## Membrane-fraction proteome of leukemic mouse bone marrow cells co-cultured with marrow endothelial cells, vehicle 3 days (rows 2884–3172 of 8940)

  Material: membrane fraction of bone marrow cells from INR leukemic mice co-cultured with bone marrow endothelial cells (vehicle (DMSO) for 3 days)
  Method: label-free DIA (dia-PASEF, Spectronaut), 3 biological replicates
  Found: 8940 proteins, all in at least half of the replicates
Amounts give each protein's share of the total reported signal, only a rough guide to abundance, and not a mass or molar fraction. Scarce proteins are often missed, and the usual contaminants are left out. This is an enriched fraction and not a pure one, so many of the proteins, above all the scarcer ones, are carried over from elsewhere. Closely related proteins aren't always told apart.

rank	gene	protein_id	description	amount (ppm)	known_location
2884	Flot1	O08917	Flotillin-1	51	cell membrane and endosome
2885	Elovl7	Q9D2Y9	Very long chain fatty acid elongase 7	51	endoplasmic reticulum
2886	Clcn3	P51791	H(+)/Cl(-) exchange transporter 3	51	cytoplasmic vesicle and secretory vesicle membrane
2887	Dnajc7	Q9QYI3	DnaJ homolog subfamily C member 7	51	cytoplasm and nucleus
2888	Vps33a	Q9D2N9	Vacuolar protein sorting-associated protein 33A	51	cytoplasmic vesicle and late endosome membrane
2889	Mndal	D0QMC3	Myeloid cell nuclear differentiation antigen-like protein	51	nucleus
2890	Ccnk	O88874	Cyclin-K	51	nucleus
2891	Mrps2	Q924T2	Small ribosomal subunit protein uS2m	51	mitochondrion
2892	Ankfy1	Q810B6	Rabankyrin-5	51	cytoplasm and endosome membrane
2893	Nepro	Q8R2U2	Nucleolus and neural progenitor protein	50	nucleus and nucleolus
2894	Ugt1a6	Q64435	UDP-glucuronosyltransferase 1A6	50	microsome and endoplasmic reticulum
2895	Rps17	P63276	Small ribosomal subunit protein eS17	50	cytoplasm and nucleus
2896	Mon2	Q80TL7	Protein MON2 homolog	50	early endosome membrane
2897	Rnf130	Q8VEM1	E3 ubiquitin-protein ligase RNF130	50	membrane and cytoplasm
2898	Hdhd3	Q9CYW4	Haloacid dehalogenase-like hydrolase domain-containing protein 3	50	
2899	Ralbp1	Q62172	RalA-binding protein 1	50	cell membrane and cytoplasm
2900	Stab1	Q8R4Y4	Stabilin-1	50	membrane
2901	Smad4	P97471	Mothers against decapentaplegic homolog 4	50	cytoplasm and nucleus
2902	Akap1	O08715	A-kinase anchor protein 1, mitochondrial	50	mitochondrion and endoplasmic reticulum
2903	Fibp	Q9JI19	Acidic fibroblast growth factor intracellular-binding protein	50	nucleus and endomembrane system
2904	Pold2	O35654	DNA polymerase delta subunit 2	50	nucleus
2905	Slc20a1	Q61609	Sodium-dependent phosphate transporter 1	50	cell membrane
2906	Ndufab1	Q9CR21	Acyl carrier protein, mitochondrial	50	mitochondrion
2907	Dera	Q91YP3	Deoxyribose-phosphate aldolase	50	cytoplasm and cytoplasmic granule
2908	Ttn	A2ASS6	Titin	50	cytoplasm and nucleus
2909	Aldh16a1	Q571I9	Aldehyde dehydrogenase family 16 member A1	50	
2910	Pafah1b2	Q61206	Platelet-activating factor acetylhydrolase IB subunit alpha2	50	cytoplasm
2911	Slfn9	B1ARD6	Schlafen family member 9	50	cytoplasm
2912	Lamc1	P02468	Laminin subunit gamma-1	50	secreted and extracellular space
2913	Anapc5	Q8BTZ4	Anaphase-promoting complex subunit 5	50	nucleus and cytoplasm
2914	Rfc3	Q8R323	Replication factor C subunit 3	50	nucleus
2915	Tut7	Q5BLK4	Terminal uridylyltransferase 7	50	cytoplasm
2916	Trappc5	Q9CQA1	Trafficking protein particle complex subunit 5	50	Golgi and endoplasmic reticulum
2917	Fam234a	Q8C0Z1	Protein FAM234A	50	membrane
2918	Vrk1	Q80X41	Serine/threonine-protein kinase VRK1	50	nucleus and cytoplasm
2919	Oasl1	Q8VI94	2'-5'-oligoadenylate synthase-like protein 1	50	nucleus and nucleolus
2920	Rpp40	Q8R1F9	Ribonuclease P protein subunit p40	50	nucleus and nucleolus
2921	Sh3kbp1	Q8R550	SH3 domain-containing kinase-binding protein 1	50	cytoplasm and cytoskeleton
2922	Mfsd8	Q8BH31	Major facilitator superfamily domain-containing protein 8	50	endosome membrane and lysosome
2923	Map2k3	O09110	Dual specificity mitogen-activated protein kinase kinase 3	50	
2924	Prmt5	Q8CIG8	Protein arginine N-methyltransferase 5	50	cytoplasm and nucleus
2925	Sec16a	E9QAT4	Protein transport protein Sec16A	50	endoplasmic reticulum and Golgi
2926	Timm22	Q9CQ85	Mitochondrial import inner membrane translocase subunit Tim22	49	mitochondrion
2927	Gtf2f2	Q8R0A0	General transcription factor IIF subunit 2	49	nucleus
2928	Epn1	Q80VP1	Epsin-1	49	cytoplasm and cell membrane
2929	Thoc5	Q8BKT7	THO complex subunit 5 homolog	49	nucleus and cytoplasm
2930	Eloa	Q8CB77	Elongin-A	49	nucleus
2931	Pola2	P33611	DNA polymerase alpha subunit B	49	nucleus
2932	B4galt7	Q8R087	Beta-1,4-galactosyltransferase 7	49	Golgi
2933	Dock9	Q8BIK4	Dedicator of cytokinesis protein 9	49	endomembrane system
2934	Ckap5	A2AGT5	Cytoskeleton-associated protein 5	49	cytoplasm and cytoskeleton
2935	Wdr45b	Q9CR39	WD repeat domain phosphoinositide-interacting protein 3	49	preautophagosomal structure and lysosome
2936	Arhgef1	Q61210	Rho guanine nucleotide exchange factor 1	49	cytoplasm and membrane
2937	Tbl3	Q8C4J7	Transducin beta-like protein 3	49	nucleus and nucleolus
2938	Slc23a2	Q9EPR4	Solute carrier family 23 member 2	49	cell membrane
2939	Arhgef6	Q8K4I3	Rho guanine nucleotide exchange factor 6	49	cell projection and lamellipodium
2940	Abr	Q5SSL4	Active breakpoint cluster region-related protein	49	cell projection and dendritic spine
2941	Tiprl	Q8BH58	TIP41-like protein	49	cytoplasm
2942	Emc10	Q3TAS6	ER membrane protein complex subunit 10	49	secreted and endoplasmic reticulum
2943	Ccnd3	P30282	G1/S-specific cyclin-D3	49	nucleus and cytoplasm
2944	Ninj1	O70131	Ninjurin-1	49	cell membrane and synaptic cell membrane
2945	Iba57	Q8CAK1	Iron-sulfur cluster assembly factor IBA57, mitochondrial	49	mitochondrion
2946	Itprid2	Q922B9	Protein ITPRID2	49	cytoplasm
2947	Cops5	O35864	COP9 signalosome complex subunit 5	49	cytoplasm and cytosol
2948	Fam114a2	Q8VE88	Protein FAM114A2	49	
2949	Mrpl24	Q9CQ06	Large ribosomal subunit protein uL24m	49	mitochondrion
2950	Rad18	Q9QXK2	E3 ubiquitin-protein ligase RAD18	49	nucleus and cytoplasm
2951	Stag2	O35638	Cohesin subunit SA-2	49	nucleus and chromosome
2952	Cluh	Q5SW19	Clustered mitochondria protein homolog	49	cytoplasm and cytoplasmic granule
2953	Irf2bp2	E9Q1P8	Interferon regulatory factor 2-binding protein 2	49	cytoplasm and nucleus
2954	Naa25	Q8BWZ3	N-alpha-acetyltransferase 25, NatB auxiliary subunit	49	cytoplasm
2955	Clec4e	Q9R0Q8	C-type lectin domain family 4 member E	49	cell membrane and cell projection
2956	Cpsf7	Q8BTV2	Cleavage and polyadenylation specificity factor subunit 7	49	nucleus and cytoplasm
2957	Psmb5	O55234	Proteasome subunit beta type-5	48	cytoplasm and nucleus
2958	Ppm1g	Q61074	Protein phosphatase 1G	48	nucleus and membrane
2959	Slc38a7	Q8BWH0	Sodium-coupled neutral amino acid transporter 7	48	lysosome and cell projection
2960	Pde6d	O55057	Retinal rod rhodopsin-sensitive cGMP 3',5'-cyclic phosphodiesterase subunit delta	48	cytoplasm and cytosol
2961	Pef1	Q8BFY6	Peflin	48	cytoplasm and endoplasmic reticulum
2962	Tmem161a	Q8VCA6	Transmembrane protein 161A	48	membrane
2963	Uba6	Q8C7R4	Ubiquitin-like modifier-activating enzyme 6	48	
2964	Srpk1	O70551	SRSF protein kinase 1	48	cytoplasm and nucleus
2965	Alkbh5	Q3TSG4	RNA demethylase ALKBH5	48	nucleus
2966	Uqcc1	Q9CWU6	Ubiquinol-cytochrome c reductase complex assembly factor 1	48	mitochondrion and cytoplasmic vesicle
2967	Polr1g	Q76KJ5	DNA-directed RNA polymerase I subunit RPA34	48	nucleus and nucleolus
2968	Fahd2a	Q3TC72	Oxaloacetate tautomerase Fahd2a, mitochondrial	48	mitochondrion
2969	Rbbp5	Q8BX09	Retinoblastoma-binding protein 5	48	nucleus
2970	B3gat3	P58158	Galactosylgalactosylxylosylprotein 3-beta-glucuronosyltransferase 3	48	Golgi
2971	Larp4b	Q6A0A2	La-related protein 4B	48	cytoplasm and cytosol
2972	Mrps25	Q9D125	Small ribosomal subunit protein mS25	48	mitochondrion
2973	Brd2	Q7JJ13	Bromodomain-containing protein 2	48	nucleus and chromosome
2974	Washc4	Q3UMB9	WASH complex subunit 4	48	early endosome
2975	Raly	Q64012	RNA-binding protein Raly	48	nucleus
2976	Ddi2	A2ADY9	Protein DDI1 homolog 2	48	cytoplasm and cytosol
2977	Wdr91	Q7TMQ7	WD repeat-containing protein 91	48	early endosome membrane and late endosome membrane
2978	Exosc6	Q8BTW3	Exosome complex component MTR3	48	cytoplasm and nucleus
2979	Ndufv2	Q9D6J6	NADH dehydrogenase [ubiquinone] flavoprotein 2, mitochondrial	48	mitochondrion
2980	Plp1	P60202	Myelin proteolipid protein	48	cell membrane and myelin membrane
2981	Cd1d1	P11609	Antigen-presenting glycoprotein CD1d1	48	cell membrane and endosome membrane
2982	Prex1	Q69ZK0	Phosphatidylinositol 3,4,5-trisphosphate-dependent Rac exchanger 1 protein	48	cytoplasm and cytosol
2983	Psmg3	Q9CZH3	Proteasome assembly chaperone 3	48	
2984	Hbb-b1	P02088	Hemoglobin subunit beta-1	48	
2985	Fam76b	Q80XP8	Protein FAM76B	48	nucleus
2986	Cpne2	P59108	Copine-2	48	cytoplasm and nucleus
2987	Kct2	Q8K201	Keratinocyte-associated transmembrane protein 2	48	membrane
2988	Ppp6c	Q9CQR6	Serine/threonine-protein phosphatase 6 catalytic subunit	48	mitochondrion and cytoplasm
2989	Fbxo22	Q78JE5	F-box only protein 22	48	cytoplasm and myofibril
2990	Txndc16	Q7TN22	Thioredoxin domain-containing protein 16	48	secreted and endoplasmic reticulum
2991	Ppp4r2	Q0VGB7	Serine/threonine-protein phosphatase 4 regulatory subunit 2	47	cytoplasm and cytoskeleton
2992	Zc3hav1	Q3UPF5	Zinc finger CCCH-type antiviral protein 1	47	cytoplasm and nucleus
2993	Litaf	Q9JLJ0	Lipopolysaccharide-induced tumor necrosis factor-alpha factor homolog	47	cytoplasm and nucleus
2994	Akap9	Q70FJ1	A-kinase anchor protein 9	47	Golgi and cytoplasm
2995	Eipr1	Q8K0G5	EARP and GARP complex-interacting protein 1	47	Golgi
2996	Cnnm3	Q32NY4	Metal transporter CNNM3	47	cell membrane
2997	Lrch4	Q921G6	Leucine-rich repeat and calponin homology domain-containing protein 4	47	cell membrane
2998	Ripor1	Q68FE6	Rho family-interacting cell polarization regulator 1	47	cytoplasm and Golgi
2999	Dhx36	Q8VHK9	ATP-dependent DNA/RNA helicase DHX36	47	nucleus and cytoplasm
3000	Ipo9	Q91YE6	Importin-9	47	cytoplasm and nucleus
3001	Anp32e	P97822	Acidic leucine-rich nuclear phosphoprotein 32 family member E	47	cytoplasm and nucleus
3002	Lrrc14	Q8VC16	Leucine-rich repeat-containing protein 14	47	cytoplasm
3003	Marcks	P26645	Myristoylated alanine-rich C-kinase substrate	47	cell membrane and cytoplasm
3004	Stx5	Q8K1E0	Syntaxin-5	47	endoplasmic reticulum and Golgi
3005	Prpsap2	Q8R574	Phosphoribosyl pyrophosphate synthase-associated protein 2	47	
3006	Rpl18a	P62717	Large ribosomal subunit protein eL20	47	cytoplasm
3007	Larp1	Q6ZQ58	La-related protein 1	47	cytoplasm and cytoplasmic granule
3008	Ivns1abp	Q920Q8	Influenza virus NS1A-binding protein homolog	47	cytoplasm and cytoskeleton
3009	Eif2b5	Q8CHW4	Translation initiation factor eIF2B subunit epsilon	47	cytoplasm and cytosol
3010	Gba2	Q69ZF3	Non-lysosomal glucosylceramidase	47	endoplasmic reticulum and Golgi
3011	Cdk11b	P24788	Cyclin-dependent kinase 11B	47	
3012	Ankrd46	Q8BTZ5	Ankyrin repeat domain-containing protein 46	47	membrane
3013	Scyl2	Q8CFE4	SCY1-like protein 2	47	cytoplasmic vesicle and clathrin-coated vesicle
3014	Ubap2l	Q80X50	Ubiquitin-associated protein 2-like	47	nucleus and chromosome
3015	Pgm3	Q9CYR6	Phosphoacetylglucosamine mutase	47	
3016	Cyth1	Q9QX11	Cytohesin-1	47	cell membrane and cytoplasm
3017	Dolpp1	Q9JMF7	Dolichyldiphosphatase 1	47	endoplasmic reticulum
3018	Aqr	Q8CFQ3	RNA helicase aquarius	47	nucleus and nucleoplasm
3019	Add1	Q9QYC0	Alpha-adducin	47	cytoplasm and cytoskeleton
3020	Commd10	Q8JZY2	COMM domain-containing protein 10	47	cytoplasm and nucleus
3021	Ndufb7	Q9CR61	NADH dehydrogenase [ubiquinone] 1 beta subcomplex subunit 7	47	mitochondrion
3022	Thyn1	Q91YJ3	Thymocyte nuclear protein 1	47	nucleus
3023	Man2a2	Q8BRK9	Alpha-mannosidase 2x	47	Golgi
3024	Stap1	Q9JM90	Signal-transducing adaptor protein 1	47	nucleus and cytoplasm
3025	Sdhaf4	Q8BTE0	Succinate dehydrogenase assembly factor 4, mitochondrial	47	mitochondrion
3026	Ppp1r12a	Q9DBR7	Protein phosphatase 1 regulatory subunit 12A	47	cytoplasm and cytoskeleton
3027	Rbm12	Q8R4X3	RNA-binding protein 12	47	nucleus
3028	Rbm26	Q6NZN0	RNA-binding protein 26	46	
3029	Cdk4	P30285	Cyclin-dependent kinase 4	46	cytoplasm and nucleus
3030	Cox17	P56394	Cytochrome c oxidase copper chaperone	46	mitochondrion and cytoplasm
3031	Asb6	Q91ZU1	Ankyrin repeat and SOCS box protein 6	46	cytoplasm
3032	Ednrb	P48302	Endothelin receptor type B	46	cell membrane
3033	Usp47	Q8BY87	Ubiquitin carboxyl-terminal hydrolase 47	46	cytoplasm
3034	Dctn2	Q99KJ8	Dynactin subunit 2	46	cytoplasm and cytoskeleton
3035	Mrps35	Q8BJZ4	Small ribosomal subunit protein mS35	46	mitochondrion
3036	Ppwd1	Q8CEC6	Peptidylprolyl isomerase domain and WD repeat-containing protein 1	46	nucleus
3037	Pex12	Q8VC48	Peroxisome assembly protein 12	46	peroxisome
3038	Cox10	Q8CFY5	Protoheme IX farnesyltransferase, mitochondrial	46	mitochondrion
3039	Dynlrb1	P62627	Dynein light chain roadblock-type 1	46	cytoplasm and cytoskeleton
3040	Cul4b	A2A432	Cullin-4B	46	cytoplasm and nucleus
3041	Wdr48	Q8BH57	WD repeat-containing protein 48	46	nucleus and cytoplasm
3042	Cmtm6	Q9CZ69	CKLF-like MARVEL transmembrane domain-containing protein 6	46	cell membrane and early endosome membrane
3043	Virma	A2AIV2	Protein virilizer homolog	46	nucleus and nucleoplasm
3044	Tmem131	O70472	Transmembrane protein 131	46	membrane
3045	Gnpda1	O88958	Glucosamine-6-phosphate deaminase 1	46	cytoplasm
3046	Uqcrh	P99028	Cytochrome b-c1 complex subunit 6, mitochondrial	46	mitochondrion
3047	Wdfy4	E9Q2M9	WD repeat- and FYVE domain-containing protein 4	46	early endosome and endoplasmic reticulum
3048	Traf3ip3	Q8C0G2	TRAF3-interacting JNK-activating modulator	46	cell membrane and Golgi
3049	Apobec3	Q99J72	DNA dC->dU-editing enzyme APOBEC-3	46	cytoplasm
3050	Camk2g	Q923T9	Calcium/calmodulin-dependent protein kinase type II subunit gamma	46	sarcoplasmic reticulum membrane
3051	Git1	Q68FF6	ARF GTPase-activating protein GIT1	46	cytoplasm and presynapse
3052	Dpp4	P28843	Dipeptidyl peptidase 4	46	secreted and cell membrane
3053	Cyria	Q8BHZ0	CYFIP-related Rac1 interactor A	46	membrane
3054	Il2rg	P34902	Cytokine receptor common subunit gamma	46	cell membrane and cell surface
3055	Ciapin1	Q8WTY4	Anamorsin	46	cytoplasm and nucleus
3056	Eral1	Q9CZU4	GTPase Era, mitochondrial	46	mitochondrion
3057	Wipi2	Q80W47	WD repeat domain phosphoinositide-interacting protein 2	46	preautophagosomal structure membrane
3058	Xpo7	Q9EPK7	Exportin-7	46	cytoplasm and nucleus
3059	Stmn2	P55821	Stathmin-2	46	cytoplasm and perinuclear region
3060	Slc10a7	Q5PT53	Sodium/bile acid cotransporter 7	46	cell membrane and endoplasmic reticulum
3061	Vav3	Q9R0C8	Guanine nucleotide exchange factor VAV3	46	
3062	Rhob	P62746	Rho-related GTP-binding protein RhoB	46	late endosome membrane and cell membrane
3063	Coq3	Q8BMS4	Ubiquinone biosynthesis O-methyltransferase, mitochondrial	46	mitochondrion
3064	Cln8	Q9QUK3	Protein CLN8	46	endoplasmic reticulum
3065	Atp11a	P98197	Phospholipid-transporting ATPase IH	45	cell membrane and early endosome
3066	Exog	Q8C163	Nuclease EXOG, mitochondrial	45	mitochondrion
3067	Timm21	Q8CCM6	Mitochondrial import inner membrane translocase subunit Tim21	45	mitochondrion
3068	Ptk2	P34152	Focal adhesion kinase 1	45	cell junction and focal adhesion
3069	Rttn	Q8R4Y8	Rotatin	45	cytoplasm and cytoskeleton
3070	Igfbp7	Q61581	Insulin-like growth factor-binding protein 7	45	secreted
3071	Nudt3	Q9JI46	Diphosphoinositol polyphosphate phosphohydrolase 1	45	cytoplasm and nucleus
3072	Abca3	Q8R420	Phospholipid-transporting ATPase ABCA3	45	endosome and multivesicular body membrane
3073	Sipa1	P46062	Signal-induced proliferation-associated protein 1	45	nucleus and cytoplasm
3074	Pik3r4	Q8VD65	Phosphoinositide 3-kinase regulatory subunit 4	45	late endosome and cytoplasmic vesicle
3075	Usp4	P35123	Ubiquitin carboxyl-terminal hydrolase 4	45	cytoplasm and nucleus
3076	Snap29	Q9ERB0	Synaptosomal-associated protein 29	45	cytoplasm and Golgi
3077	Cdk7	Q03147	Cyclin-dependent kinase 7	45	nucleus and cytoplasm
3078	Rufy2	Q8R4C2	RUN and FYVE domain-containing protein 2	45	nucleus
3079	Nsun4	Q9CZ57	5-cytosine rRNA methyltransferase NSUN4	45	mitochondrion
3080	Ric1	Q69ZJ7	Guanine nucleotide exchange factor subunit RIC1	45	cytoplasm and cytosol
3081	Mr1	Q8HWB0	Major histocompatibility complex class I-related protein 1	45	cell membrane and endoplasmic reticulum
3082	Scrib	Q80U72	Protein scribble homolog	45	cell membrane and cell junction
3083	Washc5	Q8C2E7	WASH complex subunit 5	45	cytoplasm and cytosol
3084	IntS13	Q8QZV7	Integrator complex subunit 13	45	nucleus and cytoplasm
3085	Chchd2	Q9D1L0	Coiled-coil-helix-coiled-coil-helix domain-containing protein 2	45	nucleus and mitochondrion
3086	Rheb	Q921J2	GTP-binding protein Rheb	45	endomembrane system and lysosome
3087	Pgap1	Q3UUQ7	GPI inositol-deacylase	45	endoplasmic reticulum
3088	Ucp2	P70406	Dicarboxylate carrier UCP2	45	mitochondrion
3089	Sec24a	Q3U2P1	Protein transport protein Sec24A	45	cytoplasmic vesicle and copii-coated vesicle membrane
3090	Ctbp2	P56546	C-terminal-binding protein 2	45	nucleus and synapse
3091	Lima1	Q9ERG0	LIM domain and actin-binding protein 1	45	cytoplasm and cell junction
3092	Exosc10	P56960	Exosome complex component 10	45	cytoplasm and nucleus
3093	Ccdc93	Q7TQK5	Coiled-coil domain-containing protein 93	45	early endosome
3094	Arhgap45	Q3TBD2	Rho GTPase-activating protein 45	45	cytoplasm and cell projection
3095	Nop16	Q9CPT5	Nucleolar protein 16	45	nucleus and nucleolus
3096	Cetn2	Q9R1K9	Centrin-2	45	cytoplasm and cytoskeleton
3097	Pigb	Q9JJQ0	GPI alpha-1,2-mannosyltransferase 3	45	endoplasmic reticulum
3098	Pycr3	Q9DCC4	Pyrroline-5-carboxylate reductase 3	45	cytoplasm
3099	Itfg1	Q99KW9	T-cell immunomodulatory protein	45	secreted and membrane
3100	Apobr	Q8VBT6	Apolipoprotein B receptor	45	cell membrane
3101	Tyms	P07607	Thymidylate synthase	45	nucleus and cytoplasm
3102	Dnajc21	E9Q8D0	DnaJ homolog subfamily C member 21	45	cytoplasm and nucleus
3103	Pcid2	Q8BFV2	PCI domain-containing protein 2	45	cytoplasm and nucleus
3104	Enpp1	P06802	Ectonucleotide pyrophosphatase/phosphodiesterase family member 1	45	cell membrane and basolateral cell membrane
3105	Retreg1	Q8VE91	Reticulophagy regulator 1	45	Golgi and endoplasmic reticulum
3106	Ormdl3	Q9CPZ6	ORM1-like protein 3	44	endoplasmic reticulum
3107	Wdr6	Q99ME2	tRNA (34-2'-O)-methyltransferase regulator WDR6	44	cytoplasm
3108	Rai14	Q9EP71	Ankycorbin	44	cytoplasm and cytoskeleton
3109	Sergef	Q80YD6	Secretion-regulating guanine nucleotide exchange factor	44	cytoplasm and nucleus
3110	Pik3c3	Q6PF93	Phosphatidylinositol 3-kinase catalytic subunit type 3	44	midbody and late endosome
3111	Gfpt1	P47856	Glutamine--fructose-6-phosphate aminotransferase [isomerizing] 1	44	
3112	Aak1	Q3UHJ0	AP2-associated protein kinase 1	44	cell membrane and membrane
3113	Slc4a2	P13808	Anion exchange protein 2	44	apical cell membrane and basolateral cell membrane
3114	Slk	O54988	STE20-like serine/threonine-protein kinase	44	cytoplasm
3115	Tmem222	Q8BVA2	Transmembrane protein 222	44	membrane and cell projection
3116	Gpat3	Q8C0N2	Glycerol-3-phosphate acyltransferase 3	44	endoplasmic reticulum
3117	Sash3	Q8K352	SAM and SH3 domain-containing protein 3	44	
3118	Micu2	Q8CD10	Calcium uptake protein 2, mitochondrial	44	mitochondrion
3119	Mrpl23	O35972	Large ribosomal subunit protein uL23m	44	mitochondrion
3120	Ckb	Q04447	Creatine kinase B-type	44	cytoplasm and cytosol
3121	St14	P56677	Suppressor of tumorigenicity 14 protein homolog	44	membrane
3122	Slc27a3	O88561	Long-chain fatty acid transport protein 3	44	mitochondrion
3123	Nubpl	Q9CWD8	Iron-sulfur cluster transfer protein NUBPL	44	mitochondrion
3124	Slc25a46	Q9CQS4	Mitochondrial outer membrane protein SLC25A46	44	mitochondrion
3125	Ugcg	O88693	Ceramide glucosyltransferase	44	Golgi
3126	Slc25a40	Q8BGP6	Mitochondrial glutathione transporter SLC25A40	44	mitochondrion
3127	Atp2c1	Q80XR2	Calcium-transporting ATPase type 2C member 1	44	Golgi
3128	Rcor1	Q8CFE3	REST corepressor 1	44	nucleus
3129	Nit2	Q9JHW2	Omega-amidase NIT2	44	cytoplasm
3130	Kdm4a	Q8BW72	Lysine-specific demethylase 4A	44	nucleus
3131	Top3b	Q9Z321	DNA topoisomerase 3-beta-1	44	
3132	Anapc4	Q91W96	Anaphase-promoting complex subunit 4	44	nucleus
3133	F7	P70375	Coagulation factor VII	44	secreted
3134	Gmfb	Q9CQI3	Glia maturation factor beta	44	
3135	Tnfaip8	Q921Z5	Tumor necrosis factor alpha-induced protein 8	44	cytoplasm
3136	Arfip1	G5E8V9	Arfaptin-1	44	Golgi
3137	Cars1	Q9ER72	Cysteine--tRNA ligase, cytoplasmic	44	cytoplasm
3138	Arhgap18	Q8K0Q5	Rho GTPase-activating protein 18	44	cytoplasm
3139	Mms19	Q9D071	MMS19 nucleotide excision repair protein homolog	44	nucleus and cytoplasm
3140	Abcd4	O89016	Lysosomal cobalamin transporter ABCD4	44	endoplasmic reticulum and lysosome
3141	Ptdss2	Q9Z1X2	Phosphatidylserine synthase 2	44	endoplasmic reticulum and membrane
3142	Ints3	Q7TPD0	Integrator complex subunit 3	44	nucleus and cytoplasm
3143	Pbk	Q9JJ78	Lymphokine-activated killer T-cell-originated protein kinase	44	
3144	Tnc	Q80YX1	Tenascin	44	secreted and extracellular space
3145	Trappc9	Q3U0M1	Trafficking protein particle complex subunit 9	44	Golgi and endoplasmic reticulum
3146	Prim2	P33610	DNA primase large subunit	44	
3147	Stx17	Q9D0I4	Syntaxin-17	44	endoplasmic reticulum and smooth endoplasmic reticulum membrane
3148	Kti12	Q9D1R2	Protein KTI12 homolog	44	
3149	Yars1	Q91WQ3	Tyrosine--tRNA ligase, cytoplasmic	44	cytoplasm and nucleus
3150	Ndufs6	P52503	NADH dehydrogenase [ubiquinone] iron-sulfur protein 6, mitochondrial	44	mitochondrion
3151	Nisch	Q80TM9	Nischarin	44	cell membrane and cytoplasm
3152	Arl3	Q9WUL7	ADP-ribosylation factor-like protein 3	44	Golgi and cytoplasm
3153	RtcA	Q9D7H3	RNA 3'-terminal phosphate cyclase	43	nucleus and nucleoplasm
3154	Ppip5k2	Q6ZQB6	Inositol hexakisphosphate and diphosphoinositol-pentakisphosphate kinase 2	43	cytoplasm and cytosol
3155	Ogfr	Q99PG2	Opioid growth factor receptor	43	cytoplasm and nucleus
3156	Sirpa	P97797	Tyrosine-protein phosphatase non-receptor type substrate 1	43	membrane
3157	Golga1	Q9CW79	Golgin subfamily A member 1	43	Golgi and cytoplasmic vesicle
3158	Hspbp1	Q99P31	Hsp70-binding protein 1	43	
3159	Anapc1	P53995	Anaphase-promoting complex subunit 1	43	
3160	Smchd1	Q6P5D8	Structural maintenance of chromosomes flexible hinge domain-containing protein 1	43	chromosome
3161	Otulinl	Q3TVP5	Inactive ubiquitin thioesterase OTULINL	43	cytoplasm and endoplasmic reticulum
3162	Fn3krp	Q8K274	Ketosamine-3-kinase	43	
3163	Bckdhb	Q6P3A8	2-oxoisovalerate dehydrogenase subunit beta, mitochondrial	43	mitochondrion
3164	Fkrp	Q8CG64	Ribitol 5-phosphate transferase FKRP	43	Golgi and secreted
3165	Fanci	Q8K368	Fanconi anemia group I protein homolog	43	nucleus and cytoplasm
3166	Znfx1	Q8R151	NFX1-type zinc finger-containing protein 1	43	mitochondrion and cytoplasm
3167	Cd274	Q9EP73	Programmed cell death 1 ligand 1	43	cell membrane and early endosome membrane
3168	Gabarapl1	Q8R3R8	Gamma-aminobutyric acid receptor-associated protein-like 1	43	cytoplasmic vesicle and autophagosome
3169	Sap30bp	Q02614	SAP30-binding protein	43	nucleus
3170	Tubal3	Q3UX10	Tubulin alpha chain-like 3	43	cytoplasm and cytoskeleton
3171	Usp10	P52479	Ubiquitin carboxyl-terminal hydrolase 10	43	cytoplasm and nucleus
3172	Rasip1	Q3U0S6	Ras-interacting protein 1	43	cytoplasm and perinuclear region